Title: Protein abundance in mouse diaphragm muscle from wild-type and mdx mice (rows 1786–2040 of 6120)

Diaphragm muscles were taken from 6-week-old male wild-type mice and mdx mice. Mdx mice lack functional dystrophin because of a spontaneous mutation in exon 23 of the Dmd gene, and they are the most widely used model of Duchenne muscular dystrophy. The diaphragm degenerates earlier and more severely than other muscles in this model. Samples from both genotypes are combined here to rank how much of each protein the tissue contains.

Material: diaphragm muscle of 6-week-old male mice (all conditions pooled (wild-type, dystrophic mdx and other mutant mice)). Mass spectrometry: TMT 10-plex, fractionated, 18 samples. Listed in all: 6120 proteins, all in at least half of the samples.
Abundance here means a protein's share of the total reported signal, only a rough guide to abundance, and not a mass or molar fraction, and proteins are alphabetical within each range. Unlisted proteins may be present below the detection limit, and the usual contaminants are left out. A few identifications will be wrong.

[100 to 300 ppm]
Acaca; Adrm1; Ap1m1; Arhgap10; Arhgap17; Ccdc22; Comp; Comt; Cox7a2; Crk; Ctps1; Dab2; Dap3; Dcps.
Dlg1; Dnajb12; Emd; Entpd1; Epdr1; Erh; Exoc8; Fam114a2; Fbln5; Gfm2; Gsk3b; Kpna1; Lipe; Map2k1.
Map2k6; Mcur1; Micos13; Micu2; Mpp1; Mrps5; Nap1l1; Orm1; Osbpl1a; Pck2; Pgls; Ppfia3; Prkab2; Prxl2a.
Ptgr2; Qki; Rad23b; Rala; Rpl8; Rps24; Rps27l; Scrn2; Sncg; Stam2; Supt16h; Swap70; Tbcb; Tcap.
Tom1l2; Ucp3; Vat1.

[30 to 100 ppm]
Abcc1; Abcd3; Abcf3; Acap2; Acp1; Acp6; Actc1; Adck1; Aebp1; Agps; Akap13; Akr1e2; Akt1; Aldh18a1; Ap2s1; Arg1; Arglu1; Arhgef1; Asrgl1; Atp6v0d1; Atxn2l; Blvrb; Ca1; Cavin3; Cbr4.
Cdk5; Cdk5rap3; Chp1; Cisd2; Cnpy2; Colgalt1; Cox17; Cpne3; Cpt1a; Cryz; Ctsz; Cux1; Cwc15; Cygb; Daam1; Dcun1d2; Ddx3y; Dnaja1; Dnajb11; Dnajb5; Dnajb6; Dnajc5; Dnajc9; Dock9; Dpp9.
Dusp3; Echdc1; Echdc3; Eif3g; Elavl1; Endog; Enpep; Ensa; Ethe1; Ewsr1; Faf1; Fam114a1; Fbxo40; Fcho2; Fis1; Fkbp10; Fkbp8; Fkbp9; Flad1; G3bp2; Gapvd1; Git2; Glyr1; Gnpat; Gphn.
Grn; Guf1; H1-2; Hbb-b2; Hebp1; Hint2; Hspa12a; Hspb3; Hspbp1; Igbp1; Il1rap; Ipo9; Isca2; Itpa; Kif1c; Krt18; Lactb; Lemd2; Lias; Lifr; Lrba; Lrrfip2; Mcts1; Mfn2; Mri1.
Mrpl3; Mrpl50; Mrps34; Myef2; Myo6; Naa10; Naxd; Nebl; Nfix; Nherf2; Nisch; Nol3; Nsun2; Nup107; Nutf2; Optn; Otulin; P3h1; Palmd; Parp4; Pdxdc1; Pfkp; Phyh; Pigs; Plod1.
Plvap; Pnpla8; Podxl; Ppme1; Prdx4; Prpf3; Prps1; Psat1; Psmd4; Psme2; Psme3; Pspc1; Ptges3; Ptgfrn; Pxdn; Rab1b; Rab24; Rai14; Rars2; Rbm14; Rcc2; Reep5; Rhot1; Rmnd1; Rpl22.
Rpn2; Rps14; Rps28; Rps7; Rufy1; S100a11; Sars2; Sart1; Sccpdh; Sec62; Serpind1; Setd3; Sgca; Sh3kbp1; Shmt1; Sirt2; Skic8; Slfn5; Sltm; Snap23; Sord; Spag7; Sqstm1; Srrm2; Ssbp1.
Stx4; Syap1; Tbl2; Tcerg1; Thbd; Timm10; Tjp2; Tns2; Tomm34; Tp53bp1; Trim16; Tubb5; Twf1; Txlna; Ubr3; Usp25; Usp28; Vps26b; Washc2; Zc3h18; Znf638.